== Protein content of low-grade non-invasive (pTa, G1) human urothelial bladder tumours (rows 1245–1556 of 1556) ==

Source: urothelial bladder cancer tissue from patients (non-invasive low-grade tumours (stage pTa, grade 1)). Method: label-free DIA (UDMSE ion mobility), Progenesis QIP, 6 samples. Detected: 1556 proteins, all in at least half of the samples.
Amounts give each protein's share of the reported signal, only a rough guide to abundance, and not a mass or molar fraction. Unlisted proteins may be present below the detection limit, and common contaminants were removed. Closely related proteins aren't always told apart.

Gene,Accession,Protein name,Abundance (ppm),Seen in
ATP1B1,P05026,Sodium/potassium-transporting ATPase subunit beta-1,29,6/6
EIF4A1,P60842,Eukaryotic initiation factor 4A-I,29,6/6
PARG,Q86W56,Poly(ADP-ribose) glycohydrolase,29,6/6
CXADR,P78310,Coxsackievirus and adenovirus receptor,28,6/6
SRC,P12931,Proto-oncogene tyrosine-protein kinase Src,28,6/6
CD109,Q6YHK3,CD109 antigen,28,6/6
FUCA1,P04066,Tissue alpha-L-fucosidase,28,6/6
BUB3,O43684,Mitotic checkpoint protein BUB3,27,6/6
NAPRT,Q6XQN6,Nicotinate phosphoribosyltransferase,27,6/6
SERPING1,P05155,Plasma protease C1 inhibitor,27,6/6
SERPINB6,P35237,Serpin B6,27,6/6
CPA3,P15088,Mast cell carboxypeptidase A,27,6/6
EXOC8,Q8IYI6,Exocyst complex component 8,27,6/6
LRRC1,Q9BTT6,Leucine-rich repeat-containing protein 1,27,6/6
PSMC1,P62191,26S proteasome regulatory subunit 4,27,6/6
SF3A3,Q12874,Splicing factor 3A subunit 3,26,6/6
PRKAR2A,P13861,cAMP-dependent protein kinase type II-alpha regulatory subunit,26,6/6
MCF2L,O15068,Guanine nucleotide exchange factor DBS,25,6/6
IGKV1-5/IGKV1-27/IGKV1-37/…,P01602,Immunoglobulin kappa variable 1-5,25,6/6
OXCT1,P55809,"Succinyl-CoA:3-ketoacid coenzyme A transferase 1, mitochondrial",25,6/6
SHFL,Q9NUL5,Shiftless antiviral inhibitor of ribosomal frameshifting protein,25,6/6
BIN3,Q9NQY0,Bridging integrator 3,25,6/6
H3-3A/H3-5/H3Y1,P84243,Histone H3.3,25,6/6
CYB5R2,Q6BCY4,NADH-cytochrome b5 reductase 2,25,6/6
SRSF10,O75494,Serine/arginine-rich splicing factor 10,25,6/6
CISD2,Q8N5K1,CDGSH iron-sulfur domain-containing protein 2,25,6/6
NFE2L2,Q16236,Nuclear factor erythroid 2-related factor 2,25,6/6
GZF1,Q9H116,GDNF-inducible zinc finger protein 1,24,6/6
GGCT,O75223,Gamma-glutamylcyclotransferase,24,6/6
AK1,P00568,Adenylate kinase isoenzyme 1,24,6/6
H1-4/H1-6/H1-1,P10412,Histone H1.4,24,6/6
ANP32A,P39687,Acidic leucine-rich nuclear phosphoprotein 32 family member A,24,6/6
BCAT2,O15382,"Branched-chain-amino-acid aminotransferase, mitochondrial",24,6/6
RPLP1,P05386,Large ribosomal subunit protein P1,24,6/6
EIF3H,O15372,Eukaryotic translation initiation factor 3 subunit H,24,6/6
DLAT,P10515,"Dihydrolipoyllysine-residue acetyltransferase component of pyruvate dehydrogenase complex, mitochondrial",24,6/6
ATP2A3,Q93084,Sarcoplasmic/endoplasmic reticulum calcium ATPase 3,23,6/6
TRIM23,P36406,E3 ubiquitin-protein ligase TRIM23,23,6/6
SLC25A4,P12235,ADP/ATP translocase 1,23,6/6
PRRT2,Q7Z6L0,Proline-rich transmembrane protein 2,23,6/6
RALA,P11233,Ras-related protein Ral-A,23,6/6
EMILIN1,Q9Y6C2,EMILIN-1,22,6/6
TOMM34,Q15785,Mitochondrial import receptor subunit TOM34,22,6/6
LINC01547,P58512,Uncharacterized protein encoded by LINC01547,21,6/6
NACA,E9PAV3,"Nascent polypeptide-associated complex subunit alpha, muscle-specific form",21,6/6
CADPS,Q9ULU8,Calcium-dependent secretion activator 1,21,6/6
DPYSL3,Q14195,Dihydropyrimidinase-related protein 3,21,6/6
HDHD2,Q9H0R4,Haloacid dehalogenase-like hydrolase domain-containing protein 2,21,6/6
LMCD1,Q9NZU5,LIM and cysteine-rich domains protein 1,21,6/6
IPO7,O95373,Importin-7,20,6/6
ANKMY1,Q9P2S6,Ankyrin repeat and MYND domain-containing protein 1,20,6/6
TAOK1,Q7L7X3,Serine/threonine-protein kinase TAO1,20,6/6
MRPL40,Q9NQ50,Large ribosomal subunit protein mL40,20,6/6
TRIM49D1,C9J1S8,Tripartite motif-containing protein 49D,20,6/6
ITGA2,P17301,Integrin alpha-2,19,6/6
BCL9L,Q86UU0,B-cell CLL/lymphoma 9-like protein,19,6/6
APOA5,Q6Q788,Apolipoprotein A-V,19,6/6
PYCARD,Q9ULZ3,Apoptosis-associated speck-like protein containing a CARD,18,6/6
PLEKHD1,A6NEE1,Pleckstrin homology domain-containing family D member 1,18,6/6
LARS1,Q9P2J5,"Leucine--tRNA ligase, cytoplasmic",18,6/6
ACTG1,P63261,"Actin, cytoplasmic 2",18,6/6
RPL32,P62910,Large ribosomal subunit protein eL32,18,6/6
SRM,P19623,Spermidine synthase,18,6/6
TUBB4A,P04350,Tubulin beta-4A chain,18,6/6
P4HA1,P13674,Prolyl 4-hydroxylase subunit alpha-1,17,6/6
HTRA1,Q92743,Serine protease HTRA1,17,6/6
SRI,P30626,Sorcin,17,6/6
TUBB2A,Q13885,Tubulin beta-2A chain,17,6/6
SRSF9,Q13242,Serine/arginine-rich splicing factor 9,17,6/6
RPL26/RPL26L1,P61254,Large ribosomal subunit protein uL24,17,6/6
YBX3,P16989,Y-box-binding protein 3,17,6/6
GALM,Q96C23,Galactose mutarotase,17,6/6
PLEKHM1,Q9Y4G2,Pleckstrin homology domain-containing family M member 1,17,6/6
CRABP2,P29373,Cellular retinoic acid-binding protein 2,17,6/6
H1-5,P16401,Histone H1.5,16,6/6
ALDH1A1,P00352,Aldehyde dehydrogenase 1A1,16,6/6
LHPP,Q9H008,Phospholysine phosphohistidine inorganic pyrophosphate phosphatase,16,6/6
GNPDA1,P46926,Glucosamine-6-phosphate deaminase 1,16,6/6
WDR31,Q8NA23,WD repeat-containing protein 31,16,6/6
HMGN5,P82970,High mobility group nucleosome-binding domain-containing protein 5,16,6/6
SCN2A,Q99250,Sodium channel protein type 2 subunit alpha,15,6/6
CHRNA10,Q9GZZ6,Neuronal acetylcholine receptor subunit alpha-10,15,6/6
PSMA8,Q8TAA3,Proteasome subunit alpha-type 8,15,6/6
PITPNA,Q00169,Phosphatidylinositol transfer protein alpha isoform,15,6/6
MRPS31,Q92665,Small ribosomal subunit protein mS31,15,6/6
DPYSL5,Q9BPU6,Dihydropyrimidinase-related protein 5,15,6/6
TRIM10,Q9UDY6,Tripartite motif-containing protein 10,15,6/6
DPP9,Q86TI2,Dipeptidyl peptidase 9,14,6/6
H1-10,Q92522,Histone H1.10,14,6/6
SART1,O43290,U4/U6.U5 tri-snRNP-associated protein 1,14,6/6
CLPB,Q9H078,Mitochondrial disaggregase,14,6/6
OXSR1,O95747,Serine/threonine-protein kinase OSR1,14,6/6
VWA8,A3KMH1,von Willebrand factor A domain-containing protein 8,14,6/6
RALYL,Q86SE5,RNA-binding Raly-like protein,14,6/6
H3C15/H3-4,Q71DI3,Histone H3.2,14,6/6
ASNSD1,Q9NWL6,Asparagine synthetase domain-containing protein 1,14,6/6
NLRP2,Q9NX02,"NACHT, LRR and PYD domains-containing protein 2",14,6/6
ME2,P23368,"NAD-dependent malic enzyme, mitochondrial",14,5/6
RAB2B,Q8WUD1,Ras-related protein Rab-2B,13,6/6
GSPT1,P15170,Eukaryotic peptide chain release factor GTP-binding subunit ERF3A,13,5/6
MRI1,Q9BV20,Methylthioribose-1-phosphate isomerase,13,6/6
PPP2R2D,Q66LE6,Serine/threonine-protein phosphatase 2A 55 kDa regulatory subunit B delta isoform,13,6/6
ANKRD26,Q9UPS8,Ankyrin repeat domain-containing protein 26,13,5/6
GLB1L3,Q8NCI6,Beta-galactosidase-1-like protein 3,13,6/6
ATP6V0D1,P61421,V-type proton ATPase subunit d 1,13,5/6
RRAGB/RRAGA,Q5VZM2,Ras-related GTP-binding protein B,13,6/6
ACOX1,Q15067,Peroxisomal acyl-coenzyme A oxidase 1,13,6/6
ACSF2,Q96CM8,"Medium-chain acyl-CoA ligase ACSF2, mitochondrial",13,6/6
NUP85,Q9BW27,Nuclear pore complex protein Nup85,12,6/6
SLC44A2,Q8IWA5,Choline transporter-like protein 2,12,6/6
ALOX5AP,P20292,Arachidonate 5-lipoxygenase-activating protein,12,6/6
NCS1,P62166,Neuronal calcium sensor 1,12,5/6
EIF2S3,P41091,Eukaryotic translation initiation factor 2 subunit 3,12,6/6
NCKAP1,Q9Y2A7,Nck-associated protein 1,12,6/6
RDH11,Q8TC12,Retinol dehydrogenase 11,12,6/6
CRK,P46108,Adapter molecule crk,12,6/6
SSX6P,Q7RTT6,Putative protein SSX6,11,6/6
ARL1,P40616,ADP-ribosylation factor-like protein 1,11,6/6
RPL21,P46778,Large ribosomal subunit protein eL21,11,6/6
HPRT1,P00492,Hypoxanthine-guanine phosphoribosyltransferase,11,6/6
TBCB,Q99426,Tubulin-folding cofactor B,11,6/6
GSK3B,P49841,Glycogen synthase kinase-3 beta,11,6/6
APOL2,Q9BQE5,Apolipoprotein L2,11,6/6
PPIAL4A,Q9Y536,Peptidyl-prolyl cis-trans isomerase A-like 4A,11,6/6
TTBK1,Q5TCY1,Tau-tubulin kinase 1,11,6/6
DDX3Y,O15523,ATP-dependent RNA helicase DDX3Y,10,6/6
ADH1B,P00325,All-trans-retinol dehydrogenase [NAD(+)] ADH1B,10,6/6
GSTM4,Q03013,Glutathione S-transferase Mu 4,10,6/6
PLXNA3,P51805,Plexin-A3,10,6/6
ACSF3,Q4G176,"Malonate--CoA ligase ACSF3, mitochondrial",10,5/6
IL1RN,P18510,Interleukin-1 receptor antagonist protein,9.9,6/6
ADNP,Q9H2P0,Activity-dependent neuroprotector homeobox protein,9.9,6/6
DCXR,Q7Z4W1,L-xylulose reductase,9.7,6/6
SRP19,P09132,Signal recognition particle 19 kDa protein,9.6,6/6
ANXA8L1,Q5VT79,Annexin A8-like protein 1,9.6,6/6
HLA-DPB1,P04440,"HLA class II histocompatibility antigen, DP beta 1 chain",9.5,6/6
KIF22,Q14807,Kinesin-like protein KIF22,9.3,6/6
SNX2,O60749,Sorting nexin-2,9.3,6/6
ALAD,P13716,Delta-aminolevulinic acid dehydratase,9.2,6/6
RHOC,P08134,Rho-related GTP-binding protein RhoC,9,6/6
PCBP3,P57721,Poly(rC)-binding protein 3,9,6/6
NDUFV1,P49821,"NADH dehydrogenase [ubiquinone] flavoprotein 1, mitochondrial",8.9,6/6
PURA,Q00577,Transcriptional activator protein Pur-alpha,8.8,6/6
PLIN3,O60664,Perilipin-3,8.8,6/6
SEC24C,P53992,Protein transport protein Sec24C,8.8,6/6
DRC12,Q494R4,Dynein regulatory complex protein 12,8.8,6/6
IPO4,Q8TEX9,Importin-4,8.7,6/6
DDX39A,O00148,ATP-dependent RNA helicase DDX39A,8.5,6/6
MYL9,P24844,Myosin regulatory light polypeptide 9,8.5,6/6
FHL2,Q14192,Four and a half LIM domains protein 2,8.4,6/6
TRIM24,O15164,Transcription intermediary factor 1-alpha,8.4,6/6
PAICS,P22234,Bifunctional phosphoribosylaminoimidazole carboxylase/phosphoribosylaminoimidazole succinocarboxamide synthetase,8.2,6/6
ACP3,P15309,Prostatic acid phosphatase,8.2,6/6
TSNARE1,Q96NA8,t-SNARE domain-containing protein 1,8.2,6/6
DHRS7,Q9Y394,Dehydrogenase/reductase SDR family member 7,8.1,6/6
SERPINF1,P36955,Pigment epithelium-derived factor,8.1,6/6
VPS26A,O75436,Vacuolar protein sorting-associated protein 26A,8,6/6
RPL22L1,Q6P5R6,Ribosomal protein eL22-like,7.9,6/6
WDR45B,Q5MNZ6,WD repeat domain phosphoinositide-interacting protein 3,7.9,5/6
GBP2,P32456,Guanylate-binding protein 2,7.8,6/6
ATP1A3,P13637,Sodium/potassium-transporting ATPase subunit alpha-3,7.6,6/6
PSCA,O43653,Prostate stem cell antigen,7.4,4/6
IGHV6-1,A0A0B4J1U7,Immunoglobulin heavy variable 6-1,7.2,6/6
UQCRH,P07919,"Cytochrome b-c1 complex subunit 6, mitochondrial",7.1,6/6
FANCA,O15360,Fanconi anemia group A protein,7.1,6/6
TXN2,Q99757,"Thioredoxin, mitochondrial",7.1,6/6
PPP1CB,P62140,Serine/threonine-protein phosphatase PP1-beta catalytic subunit,7.1,6/6
DBT,P11182,"Lipoamide acyltransferase component of branched-chain alpha-keto acid dehydrogenase complex, mitochondrial",7,6/6
FERMT2,Q96AC1,Fermitin family homolog 2,7,6/6
TULP4,Q9NRJ4,Tubby-related protein 4,7,4/6
REEP6,Q96HR9,Receptor expression-enhancing protein 6,7,5/6
GNAI1,P63096,Guanine nucleotide-binding protein G(i) subunit alpha-1,6.9,6/6
HMGB2,P26583,High mobility group protein B2,6.9,6/6
TUBA1C,Q9BQE3,Tubulin alpha-1C chain,6.9,6/6
PSMD7,P51665,26S proteasome non-ATPase regulatory subunit 7,6.8,6/6
AKTIP,Q9H8T0,AKT-interacting protein,6.7,6/6
STOML2,Q9UJZ1,"Stomatin-like protein 2, mitochondrial",6.7,6/6
KCTD4,Q8WVF5,BTB/POZ domain-containing protein KCTD4,6.7,6/6
BOLA2,Q9H3K6,BolA-like protein 2,6.6,6/6
CRYZL1,O95825,Quinone oxidoreductase-like protein 1,6.6,6/6
C6,P13671,Complement component C6,6.6,6/6
HOXD10,P28358,Homeobox protein Hox-D10,6.5,6/6
RAB15,P59190,Ras-related protein Rab-15,6.4,6/6
TNFAIP2,Q03169,Tumor necrosis factor alpha-induced protein 2,6.4,6/6
RSU1,Q15404,Ras suppressor protein 1,6.4,6/6
RPS6KC1,Q96S38,Ribosomal protein S6 kinase delta-1,6.3,6/6
COPS4,Q9BT78,COP9 signalosome complex subunit 4,6.3,6/6
IMPA1,P29218,Inositol monophosphatase 1,6.1,6/6
EHD3,Q9NZN3,EH domain-containing protein 3,5.8,5/6
EIF4G2,P78344,Eukaryotic translation initiation factor 4 gamma 2,5.6,6/6
GLO1,Q04760,Lactoylglutathione lyase,5.6,6/6
ATL3,Q6DD88,Atlastin-3,5.5,6/6
GREM2,Q9H772,Gremlin-2,5.4,6/6
L3HYPDH,Q96EM0,Trans-3-hydroxy-L-proline dehydratase,5.4,6/6
PCLAF,Q15004,PCNA-associated factor,5.3,6/6
TMSB10,P63313,Thymosin beta-10,5.3,6/6
ARHGEF40,Q8TER5,Rho guanine nucleotide exchange factor 40,5.2,6/6
CD300LD-AS1,Q96MU5,Uncharacterized protein CD300LD-AS1,5.2,6/6
GDPD3,Q7L5L3,Lysophospholipase D GDPD3,5.1,6/6
SEC23B,Q15437,Protein transport protein Sec23B,5.1,6/6
CNN2,Q99439,Calponin-2,5,6/6
NME8,Q8N427,Thioredoxin domain-containing protein 3,5,6/6
RTN4IP1,Q8WWV3,"NAD(P)H oxidoreductase RTN4IP1, mitochondrial",4.9,6/6
H2AX/H2AC1,P16104,Histone H2AX,4.7,6/6
ITGAM,P11215,Integrin alpha-M,4.7,6/6
TWF1,Q12792,Twinfilin-1,4.7,6/6
DDX6,P26196,Probable ATP-dependent RNA helicase DDX6,4.6,6/6
C8B,P07358,Complement component C8 beta chain,4.6,6/6
NAA10,P41227,N-alpha-acetyltransferase 10,4.5,6/6
ADH1C,P00326,Alcohol dehydrogenase 1C,4.4,6/6
DCBLD1,Q8N8Z6,"Discoidin, CUB and LCCL domain-containing protein 1",4.4,6/6
UBE2N,P61088,Ubiquitin-conjugating enzyme E2 N,4.4,6/6
LGALS4,P56470,Galectin-4,4.4,6/6
MTCH2,Q9Y6C9,Mitochondrial carrier homolog 2,4.4,6/6
HIBADH,P31937,"3-hydroxyisobutyrate dehydrogenase, mitochondrial",4.4,6/6
RRM1,P23921,Ribonucleoside-diphosphate reductase large subunit,4.2,6/6
NT5C,Q8TCD5,"5'(3')-deoxyribonucleotidase, cytosolic type",4.1,6/6
SEC11C,Q9BY50,Signal peptidase complex catalytic subunit SEC11C,4,6/6
CBX1,P83916,Chromobox protein homolog 1,4,5/6
PLIN2,Q99541,Perilipin-2,3.9,6/6
PSMB10,P40306,Proteasome subunit beta type-10,3.8,5/6
UGT1A5,P35504,UDP-glucuronosyltransferase 1A5,3.7,6/6
TCEA1,P23193,Transcription elongation factor A protein 1,3.6,6/6
S100P,P25815,Protein S100-P,3.5,6/6
PROB1,E7EW31,Proline-rich basic protein 1,3.4,5/6
SLC25A12,O75746,"Electrogenic aspartate/glutamate antiporter SLC25A12, mitochondrial",3.3,6/6
VIPAS39,Q9H9C1,Spermatogenesis-defective protein 39 homolog,3.3,4/6
MMP9,P14780,Matrix metalloproteinase-9,3.2,6/6
LDHAL6A,Q6ZMR3,L-lactate dehydrogenase A-like 6A,3.1,5/6
C1QC,P02747,Complement C1q subcomponent subunit C,3.1,6/6
DENND2A,Q9ULE3,DENN domain-containing protein 2A,3.1,6/6
ITGB2,P05107,Integrin beta-2,2.9,6/6
AGR2,O95994,Anterior gradient protein 2 homolog,2.8,6/6
LETM1,O95202,Mitochondrial proton/calcium exchanger protein,2.7,6/6
ARL8B,Q9NVJ2,ADP-ribosylation factor-like protein 8B,2.7,6/6
RAB33B,Q9H082,Ras-related protein Rab-33B,2.6,6/6
FARP2,O94887,"FERM, ARHGEF and pleckstrin domain-containing protein 2",2.5,6/6
CANT1,Q8WVQ1,Soluble calcium-activated nucleotidase 1,2.5,6/6
NUDT2,P50583,Bis(5'-nucleosyl)-tetraphosphatase [asymmetrical],2.5,6/6
TLK1,Q9UKI8,Serine/threonine-protein kinase tousled-like 1,2.5,4/6
GNA11,P29992,Guanine nucleotide-binding protein subunit alpha-11,2.4,5/6
SPATA1,Q5VX52,Spermatogenesis-associated protein 1,2.4,4/6
IGHV3-30-3/IGHV3-30/IGHV3-33/…,P0DP02,Immunoglobulin heavy variable 3-30-3,2.3,6/6
EDC4,Q6P2E9,Enhancer of mRNA-decapping protein 4,2.2,6/6
CAPNS2,Q96L46,Calpain small subunit 2,2.2,6/6
TMED4,Q7Z7H5,Transmembrane emp24 domain-containing protein 4,2.1,4/6
RAB6A,P20340,Ras-related protein Rab-6A,1.9,6/6
LCN2,P80188,Neutrophil gelatinase-associated lipocalin,1.9,5/6
DYNC1LI1,Q9Y6G9,Cytoplasmic dynein 1 light intermediate chain 1,1.9,6/6
HMGB3,O15347,High mobility group protein B3,1.8,6/6
RBBP4,Q09028,Histone-binding protein RBBP4,1.8,5/6
CIRBP,Q14011,Cold-inducible RNA-binding protein,1.7,6/6
SNRPD1,P62314,Small nuclear ribonucleoprotein Sm D1,1.6,6/6
PSMD11,O00231,26S proteasome non-ATPase regulatory subunit 11,1.6,5/6
C8A,P07357,Complement component C8 alpha chain,1.6,6/6
DNPEP,Q9ULA0,Aspartyl aminopeptidase,1.6,6/6
TMED2,Q15363,Transmembrane emp24 domain-containing protein 2,1.6,6/6
BPGM,P07738,Bisphosphoglycerate mutase,1.6,6/6
HSD17B11,Q8NBQ5,Estradiol 17-beta-dehydrogenase 11,1.5,6/6
ISOC2,Q96AB3,Isochorismatase domain-containing protein 2,1.5,5/6
ACADSB,P45954,"Short/branched chain specific acyl-CoA dehydrogenase, mitochondrial",1.4,5/6
TST,Q16762,Thiosulfate sulfurtransferase,1.4,5/6
RAB4B,P61018,Ras-related protein Rab-4B,1.3,6/6
NNMT,P40261,Nicotinamide N-methyltransferase,1.2,6/6
PHACTR4,Q8IZ21,Phosphatase and actin regulator 4,1.2,6/6
LPP,Q93052,Lipoma-preferred partner,1.1,6/6
NIT1,Q86X76,Deaminated glutathione amidase,1.1,6/6
SCG2,P13521,Secretogranin-2,1.1,5/6
TRIM21,P19474,E3 ubiquitin-protein ligase TRIM21,1,5/6
CLIC3,O95833,Chloride intracellular channel protein 3,1,5/6
ARL8A,Q96BM9,ADP-ribosylation factor-like protein 8A,0.99,5/6
LYPLA1,O75608,Acyl-protein thioesterase 1,0.99,5/6
RXRB,P28702,Retinoic acid receptor RXR-beta,0.98,6/6
MTAP,Q13126,S-methyl-5'-thioadenosine phosphorylase,0.97,6/6
IGHV7-4-1,A0A0J9YVY3,Immunoglobulin heavy variable 7-4-1,0.96,5/6
AKR1C1,Q04828,Aldo-keto reductase family 1 member C1,0.96,6/6
NAGK,Q9UJ70,N-acetyl-D-glucosamine kinase,0.95,6/6
RFPL4A,A6NLU0,Ret finger protein-like 4A,0.93,6/6
BSG,P35613,Basigin,0.92,4/6
ACTA1,P68133,"Actin, alpha skeletal muscle",0.85,5/6
C1QA,P02745,Complement C1q subcomponent subunit A,0.83,6/6
TUBA4B,Q9H853,Tubulin-like protein alpha-4B,0.82,6/6
ATP6V1E1,P36543,V-type proton ATPase subunit E 1,0.82,3/6
PADI4,Q9UM07,Protein-arginine deiminase type-4,0.8,5/6
GM2A,P17900,Ganglioside GM2 activator,0.74,4/6
SNRPB/SNRPN,P14678,Small nuclear ribonucleoprotein-associated proteins B and B',0.64,6/6
H3C1,P68431,Histone H3.1,0.59,5/6
ADK,P55263,Adenosine kinase,0.56,5/6
IARS2,Q9NSE4,"Isoleucine--tRNA ligase, mitochondrial",0.53,6/6
HBD,P02042,Hemoglobin subunit delta,0.51,5/6
PPIAL4G,P0DN37,Peptidyl-prolyl cis-trans isomerase A-like 4G,0.5,6/6
PRPS2,P11908,Ribose-phosphate pyrophosphokinase 2,0.48,4/6
GOLPH3,Q9H4A6,Golgi phosphoprotein 3,0.43,4/6
STX12,Q86Y82,Syntaxin-12,0.35,4/6
CDK2,P24941,Cyclin-dependent kinase 2,0.32,3/6
IGLV1-47,P01700,Immunoglobulin lambda variable 1-47,0.29,5/6
PPP2R2B,Q00005,Serine/threonine-protein phosphatase 2A 55 kDa regulatory subunit B beta isoform,0.28,5/6
IGHV3-43,A0A0B4J1X8,Immunoglobulin heavy variable 3-43,0.26,5/6
MAOB,P27338,Amine oxidase [flavin-containing] B,0.23,5/6
IGKV2-40/IGKV2D-40/IGKV2-28/…,A0A087WW87,Immunoglobulin kappa variable 2-40,0.22,5/6
SARNP,P82979,SAP domain-containing ribonucleoprotein,0.2,5/6
IGKV3-20/IGKV3D-20,P01619,Immunoglobulin kappa variable 3-20,0.17,3/6
UGT1A1,P22309,UDP-glucuronosyltransferase 1A1,0.16,4/6
PLP2,Q04941,Proteolipid protein 2,0.15,4/6
IGLC2/IGLC3,P0DOY2,Immunoglobulin lambda constant 2,0.13,5/6
GNAI3,P08754,Guanine nucleotide-binding protein G(i) subunit alpha-3,0.12,4/6
SERPINF2,P08697,Alpha-2-antiplasmin,0.11,4/6
ENDOD1,O94919,Endonuclease domain-containing 1 protein,0.076,3/6
RAP1A,P62834,Ras-related protein Rap-1A,0.073,4/6
POTEE,Q6S8J3,POTE ankyrin domain family member E,0.069,3/6
SEPTIN11,Q9NVA2,Septin-11,0.067,3/6
RAB3B,P20337,Ras-related protein Rab-3B,0.028,3/6